Mus musculus DNA polymerase epsilon catalytic subunit A (Pole)

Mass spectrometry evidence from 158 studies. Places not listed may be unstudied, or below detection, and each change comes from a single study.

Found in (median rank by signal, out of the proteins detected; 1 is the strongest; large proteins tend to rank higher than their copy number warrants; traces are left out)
- B cells	#480 of 7500 (1 study)
- cortical GFP-negative cells	#460 of 4700 (1 study)
- MH22a cells	#970 of 6300 (1 study)
- somites	#1400 of 7500 (1 study)
- blood progenitor cells	#1500 of 8300 (1 study)
- anterior presomitic mesoderm	#1400 of 7500 (1 study)
- retinal progenitor cells	#1200 of 4700 (1 study)
- activated CD4+ T cells	#1200 of 4600 (2 studies, 480 to 1900)
- Th2 cells	#1500 of 7200 (2 studies, 1000 to 2000)
- embryo head	#1600 of 7400 (1 study)
- posterior presomitic mesoderm	#1600 of 7400 (1 study)
- spermatocytes	#1600 of 7000 (1 study)
- iKras PDAC cells	#1600 of 5100 (1 study)
- B16-F10 cells	#2000 of 7400 (1 study)
- head	#1800 of 5800 (1 study)
- lymph node T cells	#2000 of 7000 (1 study)
- neocortex	#1900 of 5100 (1 study)
- bone marrow inflammatory monocytes	#2100 of 6700 (1 study)
- cytotoxic T cells	#2200 of 6600 (5 studies, 2100 to 2500)
- bone marrow pro/pre-B cells	#1700 of 4200 (1 study)
- pre-B cells	#1500 of 3100 (1 study)
- spermatogonia	#2100 of 5900 (2 studies, 2000 to 2200)
- E0771 cells	#2100 of 6000 (1 study)
- MutuDC cells	#2200 of 6400 (1 study)
- muscle satellite cells	#1500 of 2700 (1 study)
- testis	#2500 of 7200 (3 studies, 2300 to 3900)
- Th17 cells	#2300 of 6000 (1 study)
- Pfa1 cells	#1900 of 4100 (1 study)
- pluripotent stem cells	#2500 of 7000 (1 study)
- T cells	#2500 of 6800 (2 studies, 1900 to 3100)
- embryonic stem cells	#2200 of 5100 (20 studies, middle half 1800 to 3100)
- gastruloids	#2200 of 5000 (1 study)
- activated B cells	#2800 of 7800 (2 studies, 2000 to 3500)
- CLU177 cells	#2100 of 4100 (1 study)
- neuroblastoma tumor	#3000 of 8200 (2 studies, 2600 to 3400)
- embryonic fibroblasts	#2700 of 6700 (10 studies, middle half 2400 to 4200)
- preCFU-E bone marrow progenitors	#2300 of 4400 (1 study)
- colon epithelial cells	#2700 of 6200 (2 studies, 1900 to 3400)
- embryo	#2500 of 5400 (2 studies, 1600 to 3400)
- spinal cord neural stem cells	#2600 of 5400 (1 study)
- Ba/F3 cells	#2600 of 5300 (2 studies, 2500 to 2600)
- GT1-7 cells	#2300 of 4200 (1 study)
- CD8+ T cells	#3000 of 6900 (8 studies, middle half 1300 to 3900)
- fetal liver HSPCs	#2200 of 3800 (1 study)
- muscle stem cells	#3100 of 6900 (1 study)
- AML cells	#2800 of 5600 (1 study)
- Hepa 1-6 cells	#3300 of 7800 (1 study)
- bone marrow-derived macrophages	#3200 of 7100 (4 studies, 2400 to 4500)
- mIMCD-3 cells	#2700 of 5100 (2 studies, 2000 to 3500)
- full-grown oocytes	#2600 of 4200 (1 study)
- T-cell blasts	#2500 of 4100 (1 study)
- KP-1 cells	#2400 of 3600 (1 study)
- CD4+ T cells	#3300 of 6600 (4 studies, 770 to 4500)
- bone marrow monocytes	#2700 of 4200 (1 study)
- spleen	#3700 of 7800 (6 studies, 950 to 5200)
- IMG microglial cells	#3700 of 7700 (2 studies, 3600 to 3800)
- ML-1 cells	#3500 of 7000 (1 study)
- fibroblasts	#2900 of 4800 (1 study)
- MIN6 cells	#3900 of 8300 (1 study)
- lineage-negative bone marrow cells	#2700 of 4000 (1 study)
- BV-2 cells	#3300 of 6100 (2 studies, 2400 to 4200)
- induced regulatory T cells	#2600 of 3800 (1 study)
- bone marrow	#3800 of 7600 (2 studies, 3600 to 4000)
- γδT17 cells	#3400 of 6100 (1 study)
- MEF cells	#3200 of 5100 (1 study)
- Neuro-2a cells	#3800 of 7200 (2 studies, 2700 to 4900)
- J774A.1 cells	#3500 of 5900 (1 study)
- NIH-3T3 cells	#3700 of 6800 (2 studies, 3600 to 3800)
- activated splenocytes	#3200 of 5000 (1 study)
- kidney glomerulus	#4300 of 8800 (1 study)
- femur	#3700 of 6200 (1 study)
- hepatoma cells	#4300 of 8600 (1 study)
- mini-oocytes	#3700 of 6000 (1 study)
- hematopoietic progenitor cells	#3900 of 6600 (1 study)
- pancreatic epithelial cells	#3500 of 5400 (1 study)
- immortalized bone marrow-derived macrophages	#3600 of 5700 (2 studies, 3000 to 4300)
- C2C12 cells	#4100 of 7200 (1 study)
- gonadal white adipocytes	#4200 of 7600 (1 study)
- BMA3.1A7 cells	#3700 of 5500 (1 study)
- NSC-34 cells	#3900 of 6300 (1 study)
- RAW264.7 cells	#3900 of 6200 (1 study)
- lung adenocarcinoma cells	#3700 of 5500 (1 study)
- primary neurons	#4800 of 9200 (1 study)
- CGR8 cells	#3900 of 6000 (1 study)
- thymus	#4500 of 7900 (2 studies, 4300 to 4600)
- forearm bone	#4100 of 6400 (1 study)
- N9 microglia	#4100 of 6300 (1 study)
- spinal cord stem cell cultures	#4700 of 7700 (1 study)

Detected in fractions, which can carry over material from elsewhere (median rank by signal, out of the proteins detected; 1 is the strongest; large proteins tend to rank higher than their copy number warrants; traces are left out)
- induced regulatory T cells, cell surface	#160 of 2400 (1 study)
- embryonic stem cells, chromatin	#990 of 5700 (2 studies, 600 to 1400)
- embryonic stem cells, nuclear extract	#960 of 3800 (1 study)
- embryonic stem cells, nucleus	#1100 of 4200 (1 study)

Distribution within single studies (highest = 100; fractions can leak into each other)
- fractions of neural stem cells: nucleus 100, whole 56, cytosol 48

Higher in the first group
- LPS + IL-4 stimulation vs naive — primary B cells from mouse lymph nodes, activated in culture — quantified only in LPS + IL-4 (n=3)
- activated vs naive — primary B cells from mouse lymph nodes — quantified only in Activated control (n=3)
- LPS and IL-4 (24 h) vs naive — CD19+ B cells sorted from lymph nodes of adult C57BL/6 mice — quantified only in LPS + IL-4 (n=3)
- anti-CD40 (40 h) vs naive — B cells purified from lymph nodes of adult C57BL/6 mice — 3.4x (n=3)
- anti-CD40 + IL-4 (40 h) vs naive — B cells purified from lymph nodes of adult C57BL/6 mice — 18x (n=3)
- anti-IgM (40 h) vs naive — B cells purified from lymph nodes of adult C57BL/6 mice — 19x (n=3)
- anti-IgM + anti-CD40 (40 h) vs naive — B cells purified from lymph nodes of adult C57BL/6 mice — 22x (n=3); this study has 2 more such comparisons
- FOXO inhibitor vs none, both under mTOR inhibitor for 5 days — single pre-implantation mouse embryos — 1.9x (n=4)
- CD3/CD28 stimulation for 48 h vs not stimulated, Foxk1 knockout — CD8+ T cells from wild-type mice — 13x (n=4)
- hypoxia (2% O2, 48 h) vs normoxia (20% O2) — mouse E14 embryonic stem cells cultured without feeders — 1.6x (n=2)
- hypoxia (2% O2, 7 days) vs normoxia (20% O2) — mouse E14 embryonic stem cells cultured without feeders — 1.7x (n=2)
- wild-type Citrobacter rodentium infection vs uninfected — intestinal epithelial cells isolated from the colon of mice — 1.3x (n=2)

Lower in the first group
- Eif4a1 knockout vs wild type — splenic B cells from Cd23-cre mice activated for 24 h on CD40L-expressing feeder cells with IL-4 — 2.7x (n=3)
- rapamycin vs no rapamycin, both with anti-IgM + anti-CD40 + IL-4 — primary B cells from mouse lymph nodes, activated in culture — 4.5x (n=3)
- MYCi361 vs untreated, both activated — primary B cells from mouse lymph nodes — 21x (n=3)
- TLR9 ligand added vs none, in wild-type B cells stimulated with anti-IgM and anti-CD40 — splenic CD23+ B cells from mice, purified and stimulated in vitro — 1.4x (n=4)
- TLR9 ligand added vs none, in Rock1 knockout B cells stimulated with anti-IgM and anti-CD40 — splenic CD23+ B cells from mice, purified and stimulated in vitro — 1.5x (n=4)
- quizartinib (24 h) vs untreated — mouse Ba/F3 cells expressing FLT3-ITD with the insertion in the juxtamembrane domain — 2.6x (n=4)
- quizartinib (24 h) vs untreated — mouse Ba/F3 cells expressing FLT3-ITD with the insertion in the tyrosine kinase domain — 2.5x (n=4)
- midostaurin (100 nM, 24 h) vs untreated — subcellular fractions of mouse Ba/F3 cells expressing FLT3-ITD in the juxtamembrane domain — 3.6x (n=3)
- mTOR inhibitor (5 days) vs normal E4.5 — single pre-implantation mouse embryos — 2.1x (n=4)
- 24 h starvation vs untreated — cultured Kras-driven mouse cancer cells (PMXS vector control line) — 1.5x (n=3)
- CD3/CD28 activation for 48 h vs non-stimulated, empty vector — primary CD4+ T cells from mice transduced with an empty vector — 1.6x (n=4)
- C. rodentium-attached vs non-attached cells, wild-type infection at 6 dpi — EpCAM+ colonic epithelial cells sorted from distal colon of C57BL/6 mice — 2x (n=3)
- ZNG1 mutant vs wild type, both with Beng50 — cultured mouse cells with mutant ZNG1 vs cultured mouse cells with wild-type ZNG1 — 2.6x (n=4)
- Usp30 knockout vs wild type, both restimulated with anti-CD3 for 4.5 h plus cycloheximide — in vitro activated cytotoxic T lymphocytes from mouse, maintained in IL-2 — 1.5x (n=4)
- 2iL to serum/LIF for 1 day vs 2iL — mouse E14Tg2a embryonic stem cells — 1.5x (n=3)
- Ctu1 knockout vs control, both with 50 nM rapamycin — mouse EPP2 pancreatic cancer cells with doxycycline-induced Cas9 — 1.6x (n=5)
- Elp3 knockout vs control, both with 50 nM rapamycin — mouse EPP2 pancreatic cancer cells with doxycycline-induced Cas9 — 1.7x (n=5)
- 50 nM rapamycin (40 h) vs DMSO in Ctu1 knockout cells — mouse EPP2 pancreatic cancer cells with doxycycline-induced Cas9 — 1.7x (n=5)
- 50 nM rapamycin (40 h) vs DMSO in Elp3 knockout cells — mouse EPP2 pancreatic cancer cells with doxycycline-induced Cas9 — 1.7x (n=5)
- 6-AN/Cys@ZIF-8 (24 h) vs untreated — mouse Hepa1-6 hepatoma cells — 2x (n=4)
- differentiated enterocyte-like state (Wnt inhibition with IWP-2) vs crypt-like state (Wnt stimulation with CHIR99021) — mini-gut organoids grown from mouse Lgr5+ intestinal stem cells in Matrigel — quantified only in crypt-like (n=3)
- differentiated (Wnt inhibition, IWP-2) vs crypt-like (Wnt stimulation, CHIR99021) — mini-gut organoids grown in Matrigel from mouse Lgr5+ intestinal stem cells — quantified only in Crypt-like (n=3)
- Mycobacterium tuberculosis infection (MOI 5, 24 h) vs uninfected — J774.2 mouse macrophage cells — 1.8x (n=3)
- IL-4 vs untreated — cultured primary mouse mast cells — 3.1x (n=4)
- IgE and IL-33 vs untreated — cultured primary mouse mast cells — 1.8x (n=4)
- IL-4 and IL-33 vs untreated — cultured primary mouse mast cells — 2.6x (n=4)
- IgE, IL-4 and IL-33 vs untreated — cultured primary mouse mast cells — quantified only in untreated (n=4)
- osmotic stress (sucrose 450 mosm/L, 24 h) vs control medium, both mock transfected — mouse embryonic fibroblast (MEF) cells — 1.6x (n=5)
- osmotic stress (sucrose 450 mosm/L, 24 h) vs control medium, both Bpgm knockdown — mouse embryonic fibroblast (MEF) cells — 1.7x (n=5)
- Ndufs4 knockout vs non-targeting control — allograft tumors of mouse melanoma cells grown in C57BL/6 mice — 1.4x (n=4)
- 8F mini-oocytes (day 21) vs in vivo fully grown oocytes — oocyte-like cells (mini-oocytes) induced in culture from mouse embryonic stem cells vs fully grown oocytes collected from ovaries of mice — 1.6x (n=3)
- CpG vs mock — MutuDC dendritic cell line from mouse — 3.6x (n=3)
- bafilomycin A1 vs mock — MutuDC dendritic cell line from mouse — 2.2x (n=3)
- E15.5 vs E14 — neocortex lysate of CD-1 mice — 3.1x (n=3)
- LPS vs untreated, in ROSA control knockout cells — RAW264.7-Dox-Cas9 mouse macrophage cells with Cas9 induced by doxycycline — 1.8x (n=3)
- zygotene vs leptotene spermatocytes — sorted male germ cells from mouse testis — 2.1x (n=3)
- early pachytene vs zygotene spermatocytes — sorted male germ cells from mouse testis — 2.3x (n=3)
- early diplotene vs late pachytene spermatocytes — sorted male germ cells from mouse testis — 6.4x (n=3)
- 4 weeks vs 1 week of age — spleen of C57BL/6J mice — 2.6x (n=10)
- 8 weeks vs 4 weeks of age — spleen of C57BL/6J mice — 1.7x (n=10)
- fluvastatin pre-treatment vs none, both LPS + IL-4 in normal medium — splenic B cells from adult C57BL/6J mice — 1.9x (n=4)

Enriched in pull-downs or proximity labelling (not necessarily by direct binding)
- hydroxylamine-treated vs no-hydroxylamine control, untreated cells — acyl-biotin exchange pull-downs from immortalized mouse bone marrow-derived macrophages — quantified only in untreated HA+ (n=3)
- POLE3-TurboID pull-down vs control — streptavidin pull-downs of biotinylated proteins from S-phase synchronized mouse NIH3T3 cells — 5900x (n=2)
- POLE4-TurboID pull-down vs control — streptavidin pull-downs of biotinylated proteins from S-phase synchronized mouse NIH3T3 cells — 3700x (n=2)

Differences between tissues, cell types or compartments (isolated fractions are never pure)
- nucleus vs whole cell input — mouse neural stem cells — 1.8x higher (n=4)
- nucleus vs cytosol — mouse neural stem cells — 2.1x higher (n=4)
- preCFU-E vs preMegE, both wild type — Mus musculus — 2.1x higher (n=3)

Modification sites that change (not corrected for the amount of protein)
- T2020 phosphorylation (Q9WVF7): full-length Fgfr2 overexpression vs GFP — mouse NMuMG mammary epithelial cells stably expressing the indicated construct — 1.6x lower (n=4)
- T2020 phosphorylation (Q9WVF7): Fgfr2 lacking exon 18 overexpression vs GFP — mouse NMuMG mammary epithelial cells stably expressing the indicated construct — 1.6x lower (n=4)